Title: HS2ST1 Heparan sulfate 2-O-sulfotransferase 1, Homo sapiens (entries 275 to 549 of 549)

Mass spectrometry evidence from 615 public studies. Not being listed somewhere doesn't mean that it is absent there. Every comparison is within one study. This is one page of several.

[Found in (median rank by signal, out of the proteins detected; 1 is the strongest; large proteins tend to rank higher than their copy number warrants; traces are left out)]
NCI-H1568 cells: #3800 of 7200 (1 study)
PANC-1 cells: #3900 of 7200 (4 studies, 2300 to 4200)
LP-1 cells: #4100 of 8100 (1 study)
KBM-7 cells: #4000 of 7500 (1 study)
A549 cells (Homo sapiens with Human adenovirus C serotype 5): #3400 of 5600 (1 study)
pluripotent stem cells: #3400 of 5600 (1 study)
RS4;11 cells: #3500 of 5800 (1 study)
U2OS cells: #3900 of 7200 (8 studies, middle half 2400 to 4100)
SD-1 cells: #3500 of 5700 (1 study)
MRC-5 cells: #3500 of 5900 (1 study)
MOLM-13 cells: #4000 of 7600 (2 studies, 3300 to 4800)
breast tumor: #3100 of 4600 (1 study)
OCI-AML2 cells: #3600 of 6100 (1 study)
H460 cells: #3700 of 6500 (1 study)
DKFZ-BT40 cells: #3500 of 5600 (1 study)
stem cell-derived islets: #3200 of 4700 (1 study)
pancreas: #3400 of 5400 (2 studies, 3000 to 3700)
AC16 cells: #3700 of 6500 (2 studies, 3200 to 4300)
induced pluripotent stem cells: #4100 of 7900 (10 studies, middle half 3600 to 4800)
T cells: #3400 of 5400 (1 study)
MDA-MB-468 cells: #3800 of 6700 (3 studies, 2600 to 4300)
WM239A cells: #3900 of 7200 (1 study)
liver metastasis: #3900 of 7000 (1 study)
A549-ACE2 cells: #3500 of 5700 (3 studies, 2300 to 4400)
PC-3 cells: #4100 of 7500 (5 studies, 2300 to 4300)
A375 cells: #4200 of 8000 (5 studies, 3500 to 5800)
A549-ACE2 cells (Homo sapiens with Severe acute respiratory syndrome coronavirus 2): #3600 of 5700 (3 studies, 2100 to 4400)
SK-N-BE(2) cells: #3900 of 6800 (2 studies, 3200 to 4500)
HCT116 cells: #3900 of 6700 (13 studies, middle half 3400 to 4300)
HaCaT cells (Homo sapiens with Human alphaherpesvirus 1): #3600 of 5800 (1 study)
placenta barrier model: #4000 of 7000 (1 study)
iPSC-derived neural cells: #4300 of 8300 (1 study)
T-ALL cells: #4100 of 7500 (1 study)
HCT-15 cells: #3500 of 5400 (1 study)
LM2 cells: #4100 of 7400 (1 study)
EOL-1 cells: #3700 of 5900 (1 study)
K029A cells: #3900 of 6600 (1 study)
iPSC-derived retinal pigment epithelium: #4200 of 7600 (1 study)
KM12L4a cells: #3600 of 5600 (1 study)
medulloblastoma tumor: #4400 of 8300 (1 study)
MOLT-4 cells: #3800 of 6100 (1 study)
NT2-D1 cells: #3400 of 5000 (1 study)
U-87 MG cells: #4100 of 7400 (3 studies, 1400 to 4200)
transplanted colon organoids: #4000 of 6700 (1 study)
MCF10A cells: #4100 of 7300 (4 studies, 3300 to 5400)
SK-MEL-2 cells: #3900 of 6600 (1 study)
OPM-2 cells: #4400 of 8100 (1 study)
SIG-M5 cells: #3700 of 5800 (1 study)
RCC4 cells: #3900 of 6300 (1 study)
OVSAHO cells: #3400 of 5000 (1 study)
medulloblastoma: #4300 of 7700 (2 studies, 4200 to 4300)
BT-474 cells: #4200 of 7300 (2 studies, 3300 to 5000)
DU145 cells: #3800 of 6000 (1 study)
EGI-1 cells: #3700 of 5800 (1 study)
glioblastoma cells: #4100 of 7200 (3 studies, 2900 to 4200)
A549-ACE2 cells (Homo sapiens with Severe acute respiratory syndrome-related coronavirus): #3700 of 5700 (1 study)
PLB-985 cells: #3800 of 5900 (1 study)
hESC-derived organoids: #4100 of 7200 (1 study)
OCI-AML3 cells: #3800 of 6000 (1 study)
HPAF-II cells: #3400 of 4900 (1 study)
AsPC-1 cells: #4000 of 6700 (1 study)
QBI-293 cells: #4100 of 7000 (1 study)
HPAC cells: #3900 of 6100 (1 study)
PSN1 cells: #4700 of 8900 (1 study)
liver: #3700 of 5600 (3 studies, 2600 to 4200)
HFFF-TERT fibroblasts (Homo sapiens with Human betaherpesvirus 5): #4100 of 7000 (2 studies, 4000 to 4300)
bronchial epithelial cells (Homo sapiens with Severe acute respiratory syndrome-related coronavirus): #3600 of 5400 (1 study)
HaCaT cells: #4500 of 8400 (3 studies, 3600 to 4900)
ovarian tumor: #4300 of 7300 (3 studies, 4200 to 4600)
MM6 cells: #3800 of 5900 (1 study)
ML-2 cells: #3800 of 5800 (1 study)
iPSC-derived myoblasts: #3800 of 5700 (1 study)
embryoid bodies: #4900 of 9500 (1 study)
colon goblet cells: #4100 of 6800 (1 study)
A549 cells (Homo sapiens with Influenza B virus): #3700 of 5300 (1 study)
lung adenocarcinoma cells: #4300 of 7100 (2 studies, 3100 to 5500)
A549-hACE2 cells (Homo sapiens with Severe acute respiratory syndrome coronavirus 2): #4100 of 6700 (1 study)
NCI-H292 cells: #3900 of 6000 (1 study)
peripheral blood leukemia cells: #3800 of 5600 (1 study)
NCI-H2030 cells: #4000 of 6200 (1 study)
SH-SY5Y cells: #4600 of 8000 (10 studies, middle half 3500 to 4800)
A549-hACE2 cells: #4200 of 6700 (1 study)
H441 cells: #4500 of 7700 (2 studies, 4200 to 4800)
LNCaP cells: #4200 of 6600 (3 studies, 3600 to 5200)
telencephalic organoids: #4000 of 5900 (1 study)
MV4-11 cells: #4300 of 7000 (4 studies, 2600 to 5200)
Mono-Mac-6 cells: #4000 of 6000 (1 study)
Mast97 cells: #4800 of 8700 (1 study)
SW620 cells: #4300 of 6800 (3 studies, 2600 to 5400)
MEL202 R625G-DEG cells: #4600 of 7900 (1 study)
A-498 cells: #4500 of 7400 (1 study)
jejunal enteroids: #4300 of 6700 (1 study)
skin tumor: #4200 of 6500 (1 study)
22Rv1 cells: #4200 of 6300 (4 studies, 3200 to 4500)
induced neurons: #4600 of 7600 (3 studies, 4500 to 5600)
metastatic pancreatic ductal adenocarcinoma tumor: #4400 of 7000 (1 study)
HFFF-TERT fibroblasts (Homo sapiens with human cytomegalovirus): #4000 of 5800 (1 study)
trophectoderm-like cells: #4900 of 8600 (1 study)
synovial fibroblasts: #4100 of 6000 (1 study)
embryonic stem cells: #5000 of 8900 (3 studies, 4200 to 6100)
mobilized peripheral blood CD34+ cells: #4900 of 8300 (1 study)
differentiated neural progenitor cells: #4100 of 5900 (1 study)
CD8+ CAR-T cells: #4300 of 6400 (1 study)
NCI-H929 cells: #5000 of 8500 (1 study)
MAST109 cells: #5100 of 8700 (1 study)
cultured breast cell line: #4500 of 6900 (1 study)
ARPE-19 cells: #5000 of 8300 (1 study)
HFFF2 cells (Homo sapiens with Human betaherpesvirus 5): #4600 of 6800 (1 study)
iPSC-derived astrocytes (Homo sapiens with JC polyomavirus): #4800 of 7600 (1 study)
LPS141 cells: #4600 of 6600 (1 study)
leukemic stem/progenitor cells: #5000 of 7800 (1 study)
melanoma cells: #4900 of 7400 (1 study)
mammary xenograft tumor (Homo sapiens with Mus musculus): #5300 of 8100 (1 study)
LS1034 cells: #5300 of 7900 (1 study)
KCNR cells: #5600 of 8700 (1 study)
pancreatic tumor: #5300 of 7600 (1 study)
lymphoma cell lines: #5800 of 9100 (1 study)
iPSC-derived dopaminergic neurons: #5800 of 8800 (1 study)

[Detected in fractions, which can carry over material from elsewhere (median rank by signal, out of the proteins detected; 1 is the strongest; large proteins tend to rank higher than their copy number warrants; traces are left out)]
IMR-5 cells, plasma membrane: #300 of 4500 (1 study)
A549 cells, early endosomes (Homo sapiens with Influenza A virus): #540 of 7400 (1 study)
SK-N-AS cells, plasma membrane: #420 of 4400 (1 study)
rhabdomyosarcoma cells, membranes: #440 of 4500 (1 study)
Kelly cells, plasma membrane: #400 of 3400 (1 study)
NLF cells, plasma membrane: #490 of 4300 (1 study)
metastatic melanoma tissue, extracellular vesicles: #650 of 6000 (1 study)
ARPE-19 cells, early endosomes: #500 of 2600 (1 study)
neuroblastoma xenograft, plasma membrane: #650 of 4300 (1 study)
Caco-2 cells, membranes: #560 of 2600 (1 study)
K562 cells, mitochondria insoluble fraction: #570 of 2700 (1 study)
U2OS cells, mitochondria: #560 of 2100 (1 study)
NBL-S cells, plasma membrane: #870 of 4800 (1 study)
PNT2 cells, membranes: #720 of 3000 (1 study)
L363 cells, cell surface: #720 of 3000 (1 study)
NB-EBC1 cells, plasma membrane: #950 of 5000 (1 study)
SUP-B15 cells, cell surface: #650 of 2300 (1 study)
NGP cells, plasma membrane: #1000 of 5500 (1 study)
AMO-1 cells, cell surface: #810 of 3400 (1 study)
ARPE-19 cells, late endosomes: #680 of 2400 (1 study)
myoblasts, membranes: #800 of 3000 (1 study)
HEK293T cells, REEP5-positive ER membrane vesicles: #900 of 3700 (1 study)
EBV B lymphoblastoid cells, cell surface: #790 of 2700 (1 study)
SH-SY5Y cells, plasma membrane: #1000 of 4600 (1 study)
HEK293 cells, mitochondria: #1300 of 7000 (2 studies, 800 to 1900)
K562 cells, lysosomes: #980 of 3700 (1 study)
SK-N-BE(2)-C cells, plasma membrane: #1100 of 4900 (1 study)
glioblastoma cells, mitochondria-associated membranes: #1500 of 7500 (1 study)
A549 cells, late endosomes (Homo sapiens with Influenza A virus): #1600 of 7200 (1 study)
HEK293F cells, nucleus: #1400 of 5100 (1 study)
iPSC-derived cardiac fibroblast matrix, decellularized extracellular matrix: #1700 of 5700 (1 study)
engineered vascular tissue, soluble extract: #2100 of 8100 (1 study)
engineered vascular tissue, ECM-enriched extract (guanidine): #2400 of 7800 (1 study)

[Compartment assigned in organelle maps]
golgi apparatus: Flp-In 293 cells, U2OS cells, liver, HEK293 cells, THP-1 cells, CFBE41o- cells
Golgi apparatus: U2OS cells, THP-1 cells, iNeurons, CFBE41o- cells

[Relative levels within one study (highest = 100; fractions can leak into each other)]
BT-549 cells 100, HCC70 cells 60, HCC1937 cells 59, SK-BR-3 cells 56, down to HCC1187 cells 40
HCC38 cells 100, CAL-51 cells 95, HCC1419 cells 89, BT-20 cells 64, down to SUM149PT cells 44
hepatic stellate cells 100, liver sinusoidal endothelial cells 54, hepatocytes 15, Kupffer cells 4
SET-2 cells 100, UT-7 cells 97, KG-1a cells 88, ME-1 cells 81, down to Mono-Mac-6 cells 35
SK-MEL-1 cells 100, RPMI-7951 cells 77, G-361 cells 71, SH-4 cells 69, down to A375 cells 22
SU.86.86 cells 100, COR-L24 cells 69, TT cells 49, KYSE-270 cells 38
SK-N-AS cells 100, Jurkat cells 44, HEK293T cells 42, CAL-33 cells 30
HepG2 cells 100, PLC/PRF/5 cells 84, Huh7 cells 60, Hep3B cells 53, down to PH5CH hepatocytes 24
A431 cells 100, SK-MEL-147 cells 38, Jurkat cells 31, BLM cells 23, down to NCI-H2030 cells 14
Panc 10.05 cells 100, PANC-1 cells 41, HPAC cells 36, AsPC-1 cells 34, down to SW1990 cells 8
HepG2 cells 100, PLC/PRF/5 cells 84, Huh7 cells 60, Hep3B cells 53, down to PH5CH cells 24
fractions of HEK293T cells: REEP5-positive ER membrane vesicles 100, microsomes 29, whole 9
fractions of HEK293T cells: SEC61b-positive ER membrane vesicles 100, microsomes 61, whole 29
fractions of MDA-MB-231 cells: motile vesicles 100, large extracellular vesicles 55, blebbisomes 29, small extracellular vesicles 9

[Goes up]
human 1BR3-hTERT immortalized fibroblasts | 6 Gy irradiation (48 h) vs untreated, in PBRM1 knockout cells | 1.4× (n=2)
human 22Rv1 prostate cancer cells | long-term zinc treatment vs untreated | 2.2× (n=3)
human A549 cells | NS1 G184R vs NS1 G184 virus (dsRNA-binding mutant, F103/M106 background) | 1.5× (n=6)
primary B cells isolated from human peripheral blood and cultured | EBV infection (28 days) vs uninfected | 2.8× (n=3)
human BT-549 breast cancer cells vs human MCF-10A breast epithelial cells | BT-549 triple-negative breast cancer cells vs non-tumorigenic MCF-10A cells | 7.8× (n=9)
human CD4+ T cells infected in vitro with wild-type HIV-1 | tazemetostat vs DMSO, wild-type HIV-1 infection | 1.7× (n=6)
extracellular vesicles isolated from the interstitium of human colon tissue | colon tumour vs non-tumour mucosa | 2× (n=10)
primary human coronary artery endothelial cells cultured for 7 days | 1% O2 vs 20% O2 for 7 days | 1.8× (n=5)
10-week cortical organoids differentiated from human induced pluripotent stem cells vs human induced pluripotent stem cells (UCLiOO017-A-1 line) | cortical organoids (IDMA medium) vs undifferentiated iPSCs | 2× (n=3)
10-week cortical organoids differentiated from human induced pluripotent stem cells vs human induced pluripotent stem cells (UCLiOO017-A-1 line) | cortical organoids (BrainPhys medium) vs undifferentiated iPSCs | 2.4× (n=3)
adipocytes differentiated in culture from stromal vascular fraction cells of human subcutaneous adipose tissue | rosiglitazone vs solvent control | 2.4× (n=7)
embryoid bodies differentiated from human hi12 iPSCs vs human hi12 induced pluripotent stem cells | embryoid bodies vs iPSCs | 1.5× (n=3)
human GSC456 glioblastoma stem cells | YRDC knockdown vs control knockdown, both in high threonine medium | 1.4× (n=4)
mitoplasts from human HEK293 cells | ATPAF1, ATPAF2 and FMC1 triple knockout vs wild type | 1.6× (n=2)
human HEK293T cells | MARCHF6 knockout vs non-targeting control | 1.5× (n=3)
human HMC3 microglial cells | Torin2 (24 h) vs DMSO | 1.6× (n=3)
human HT-1080 fibrosarcoma cells | RSL3 vs vehicle (DMSO) | 1.4× (n=3)
polysomes isolated from human Huh7 cells | poliovirus (4 h) vs mock | 1.5× (n=3)
induced hepatocytes differentiated from human iPSCs in culture vs human induced pluripotent stem cells | induced hepatocytes vs iPSCs, both control | 2.6× (n=5)
H9 human embryonic stem cells differentiating into induced neurons by NGN2 induction | day 2 vs day 0 of neuronal differentiation | 1.3× (n=2)
H9 human embryonic stem cells differentiating into induced neurons by NGN2 induction | day 4 vs day 0 of neuronal differentiation | 1.5× (n=2)
H9 human embryonic stem cells differentiating into induced neurons by NGN2 induction | day 6 vs day 0 of neuronal differentiation | 1.5× (n=2)
H9 human embryonic stem cells differentiating into induced neurons by NGN2 induction | day 8 vs day 0 of neuronal differentiation | 1.3× (n=2); this study has 3 more such comparisons
human H9 embryonic stem cell-derived induced neurons at day 20 of differentiation | ATG12 knockout vs wild type | 1.7× (n=4)
small extracellular vesicles from the supernatant of human iPSC-derived astrocytes | JC polyomavirus infection (day 21) vs mock infection | 4.8× (n=4)
small extracellular vesicles from the supernatant of human iPSC-derived astrocytes | JC polyomavirus infection (day 28) vs mock infection | 4.2× (n=4)
human iPSC-derived endothelial cells vs human induced pluripotent stem cells | iPSC-derived endothelial cells (day 21) vs undifferentiated iPSCs | 2.1× (n=3)
human induced pluripotent stem cells differentiated into keratinocytes in culture | day 17 of differentiation vs day 0 | 1.5× (n=5)
human KOLF2.1J iPSCs differentiated into neurons in culture | day 3 of neuronal differentiation vs undifferentiated iPSCs | 1.5× (n=5)
human NGN3-inducible iPSC-derived neurons (NGN3m line) differentiated in culture | day 3 vs day 0 of doxycycline-induced NGN3 differentiation | 1.6× (n=3)
human Ff-I01 iPSCs differentiated into hepatocyte-like cells in 2D culture | day 7 of differentiation vs day 0 iPSCs | 1.3× (n=3)
human Ff-I01 iPSCs differentiated into hepatocyte-like cells in 2D culture | day 9 of differentiation vs day 0 iPSCs | 1.7× (n=3)
human Ff-I01 iPSCs differentiated into hepatocyte-like cells in 2D culture | day 11 of differentiation vs day 0 iPSCs | 2.8× (n=3)
human Ff-I01 iPSCs differentiated into hepatocyte-like cells in 2D culture | day 13 of differentiation vs day 0 iPSCs | 5.5× (n=3); this study has 2 more such comparisons
lysosomes isolated by Lyso-IP from human K562 CRISPRi cells (total lysosomal extract) | ATP6V1E1 knockdown vs non-targeting control | 1.9× (n=3)
liver tissue from patients with hepatocellular carcinoma | hepatocellular carcinoma tumor vs adjacent non-tumor tissue | 1.8× (n=124)
human LNCaP cells grown in charcoal-stripped serum medium | 10 nM R1881 vs ethanol vehicle | 1.7× (n=3)
membrane proteins from human lung adenocarcinoma cell lines | CL1-5 cell line vs CL1-0 cell line | 2× (n=3)
human macrophages cultured on type I collagen | M2a vs M1 polarization, both in 2D culture | 3.9× (n=2)
human MDA-MB-231 triple-negative breast cancer cells | cisplatin-resistant vs cisplatin-sensitive | 2× (n=3)
human MDA-MB-231 breast cancer cells vs human MCF-10A breast epithelial cells | MDA-MB-231 triple-negative breast cancer cells vs non-tumorigenic MCF-10A cells | 3.7× (n=9)
3D neural stem cell spheroids derived from human SBAD2 iPSCs by neural induction vs human SBAD2 induced pluripotent stem cells | day 21 neural stem cells vs day 0 iPSCs | quantified only in D21 control (n=5)
human PANC-1 pancreatic cancer cells | RMC-7977 (168 h) vs DMSO | 1.6× (n=3)
laser-microdissected cells from formalin-fixed prostate tissue of a patient with signet ring cell carcinoma | signet ring carcinoma cells vs non-cancerous epithelial cells | 1.9× (n=3)
human SH-SY5Y neuroblastoma cells | FT671 vs DMSO, undifferentiated | 1.6× (n=3)
human SH-SY5Y neuroblastoma cells | retinoic acid in 10% FBS for 6 days vs undifferentiated | 2.9× (n=3)
human SH-SY5Y neuroblastoma cells | retinoic acid then retinoic acid plus TPA in 10% FBS for 6 days vs undifferentiated | 1.9× (n=3)
PMA-differentiated human THP-1 macrophages | MVA infection (12 h) vs mock-infected (12 h) | 1.3× (n=2)
PMA-differentiated human THP-1 macrophages | LPS + IFNγ (48 h) vs PBS control | 6× (n=4)
PMA-differentiated human THP-1 macrophages vs human THP-1 cells | PMA-differentiated M0 macrophages vs undifferentiated THP-1 monocytes | 5.4× (n=3)
human U1 promonocytic cells latently infected with HIV-1 | prostratin vs untreated | 1.6× (n=3)
human U1 promonocytic cells latently infected with HIV-1 | DON vs untreated | 1.3× (n=3)
human U1 promonocytic cells latently infected with HIV-1 | DON plus prostratin vs untreated | 1.6× (n=3)
human U251 glioblastoma cells under continuous temozolomide treatment | temozolomide for 6 days vs untreated | 1.7× (n=5)
human U937 promonocytic cells | DON plus prostratin vs untreated | 1.4× (n=3)
human UM-Chor1 chordoma cells expressing Cas9 | TBXT-inhibiting DARPin D4 vs control DARPin E3_5, both with non-targeting sgRNA | 1.7× (n=3)

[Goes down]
FACS-sorted erythroid cells from in vitro differentiation of human CD34+ hematopoietic stem and progenitor cells | polychromatophilic stage vs late basophilic stage | 1.5× (n=4)
human HT-29 colorectal adenocarcinoma cells | 25 µM mitragynine (24 h) vs DMSO vehicle | 1.5× (n=5)
human HT-29 colorectal adenocarcinoma cells | 50 µM mitragynine (24 h) vs DMSO vehicle | 1.6× (n=5)
human iPSC-derived cells carrying doxycycline-inducible NGN2, cultured feeder-free | day 7 of neuronal induction vs undifferentiated iPSCs | 1.9× (n=3)
decellularized extracellular matrix deposited by iPSC-derived cardiac fibroblasts | pro-fibrotic conditions (no bFGF, higher seeding density) vs control (bFGF) | 2.3× (n=3)
human KOLF2.1J iPSCs differentiated into neurons in culture | day 10 of neuronal differentiation vs undifferentiated iPSCs | 1.7× (n=5)
human KOLF2.1J iPSCs differentiated into neurons in culture | day 14 of neuronal differentiation vs undifferentiated iPSCs | 1.8× (n=5)
human KOLF2.1J iPSCs differentiated into neurons in culture | day 21 of neuronal differentiation vs undifferentiated iPSCs | 1.7× (n=5)
human jejunal enteroids derived from adult stem cells | basal-out suspension culture vs Matrigel culture, both in differentiation medium for 6 days | 1.9× (n=4)
human jejunal enteroids derived from adult stem cells | apical-out suspension culture vs Matrigel culture, both in differentiation medium for 6 days | 2× (n=4)
human K029A melanoma cells | chronic BRAF-inhibitor resistant vs parental, both DMSO-treated | 1.5× (n=3)
human MCF-7 breast cancer cells FACS-sorted from 3D spheroids | co-culture with neural progenitor cells vs spheroids alone | 1.8× (n=4)
human MDA-MB-231 breast cancer cells | CD44 siRNA knockdown vs control | 1.4× (n=3)
human MDA-MB-231 triple-negative breast cancer cells | radioresistant vs parental (radiosensitive) | 1.6× (n=3)
monocyte-derived myeloid cells from healthy human blood donors | CAF-induced MDSC vs immature dendritic cells | 2.6× (n=3)
human NB1 neuroblastoma cells | ALKAL2 with lorlatinib vs ALKAL2 alone, 24 h | 1.3× (n=2)
hSYN1::dTomato-positive cells FACS-sorted from telencephalic organoids grown from human H9 dual reporter stem cells | day 120 vs day 40 in hSYN1::dTomato+ neurons | 1.4× (n=3)
human RD embryonal rhabdomyosarcoma cells | STAU1 knockdown vs control | 1.6× (n=3)
human induced pluripotent stem cell-derived retinal pigment epithelium monolayers | 48 h after enzymatic dissociation vs undissociated monolayer | 1.3× (n=3)
human SH-SY5Y neuroblastoma cells | differentiated vs undifferentiated, wild type | quantified only in Undiff WT (n=3)
human SH-SY5Y neuroblastoma cells | differentiation for 10 days vs undifferentiated, wild type | 1.9× (n=3)
human WaGa Merkel cell carcinoma cells | TA shRNA knockdown vs wild type (10 days) | 1.6× (n=3)

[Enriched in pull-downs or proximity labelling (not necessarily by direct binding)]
anti-HA pull-downs from human A375 melanoma cells | HA-EDEM2 pull-down vs empty vector pull-down | 20× (n=3)
anti-FLAG pull-downs from human AC16 cardiomyocytes | FLAG-PLIN5 pull-down vs FLAG-β-Gal pull-down | quantified only in PLIN5 wt IP (n=3)
anti-FLAG pull-downs from human AC16 cardiomyocytes | FLAG-PLIN5(Δ461-463) pull-down vs FLAG-β-Gal pull-down | quantified only in PLIN5 Δ461-463 IP (n=3)
neutravidin pull-downs of clicked probe-labeled proteins from human epithelial cancer cells | x-alk-IAA probe with UV vs without UV | quantified only in x-alk-IAA UV (n=4)
neutravidin pull-downs of clicked probe-labeled proteins from human epithelial cancer cells | x-alk-TA probe with UV vs without UV | quantified only in x-alk-TA UV (n=4)
anti-EZH1 pull-downs from human fibroblasts vs anti-IgG pull-downs from human fibroblasts | EZH1 pull-down vs IgG control, quiescent cells | 3× (n=3)
Strep-Tactin pull-downs from human HEK293 cells with doxycycline-induced tagged protein expression | SLC12A6 pull-down vs GFP-SH control pull-down | 3.4× (n=2)
Strep-Tactin pull-downs from human HEK293 Jump-In cells expressing Strep-HA tagged bait | SLC6A8 wild-type pull-down vs GFP alone | 18× (n=2)
anti-GFP pull-downs from human HEK293 cells infected with ASFV | GFP-MGF360-21R pull-down vs GFP alone | quantified only in MGF360-21R (n=3)
lysosome immunoprecipitations from human 293T cells expressing tagged TMEM192 | TMEM192-3xHA vs TMEM192-2xFLAG IP, in parental cells | 13× (n=4)
lysosome immunoprecipitations from human 293T cells expressing tagged TMEM192 | TMEM192-3xHA vs TMEM192-2xFLAG IP, in TECPR2 mutant cells | 6.1× (n=4)
anti-FLAG pull-downs from human HEK293T cells co-expressing PLD3 and FICD | PLD3-FLAG pull-down vs untagged PLD3 control | 6.2× (n=3)
anti-FLAG pull-downs from human Huh7 cells | ATG7(2) pull-down vs empty vector pull-down | 2.4× (n=3)
streptavidin pull-downs of newly synthesized extracellular matrix proteins from human NCI-H358 lung carcinoma cells grown in decellularized rat lung scaffolds | Ac4GalNAz-labelled pull-down vs vehicle (DMSO) pull-down | quantified only in scaffold Ac4GalNAz (n=3)
streptavidin pull-downs from human cells with doxycycline-induced NRAS Q61R expression after 14 days of senescence induction | 673A-Ald probe pull-down vs DMSO no-probe control | quantified only in 673A-Ald probe (n=4)
streptavidin-enriched proteins from human SJSA-1 cells photo-crosslinked with clickable probes | probe 2 vs Navtemadlin alone without probe | quantified only in Probe 2 (n=4)
biotin-azide Neutravidin pull-downs of photo-crosslinked probe-labelled proteins from human SJSA-1 cells | OP-1 probe (10 µM) vs null probe (20 µM) | quantified only in OP-1 probe (n=4)
BioID proximity-labelled proteins from human T-REx HEK293 cells | NS2B BioID vs negative control | 27× (n=4)

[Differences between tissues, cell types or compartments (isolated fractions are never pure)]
Homo sapiens A549 cells | late vs early endosomes, infected without amphotericin B | 3.5× lower (n=3)
Homo sapiens CD4+ T cells | nucleus vs cytosol, resting cells | 3.7× higher (n=3)
Homo sapiens foreskin fibroblasts | nuclear vs cytoplasmic fraction, mock-infected | 4.8× higher (n=3)
Homo sapiens HEK293F cells | nuclear fraction vs cytoplasmic fraction | 7.8× higher (n=4)
human HEK293T cells expressing cleavable epitope-tagged REEP5 | microsomes vs cell lysate | 2.9× higher (n=3)
human HEK293T cells expressing cleavable epitope-tagged SEC61b | microsomes vs cell lysate | 1.9× higher (n=3)
Homo sapiens | hepatic stellate cells vs hepatocytes | 6.9× higher (n=3)
Homo sapiens | HepG2 cells vs PH5CH hepatocytes | 4× higher (n=3)
Homo sapiens | HT-29 cells vs iPSCs | 2.7× higher (n=3)
extracellular vesicles from conditioned medium of human Jurkat cells | 100,000 g pellet vs 10,000 g pellet | 2.8× higher (n=3)
Homo sapiens | liver sinusoidal endothelial cells vs hepatocytes | 3.7× higher (n=3)
extracellular vesicles from human MDA-MB-231 breast cancer cells | MoVes vs small EVs | 12× higher (n=3)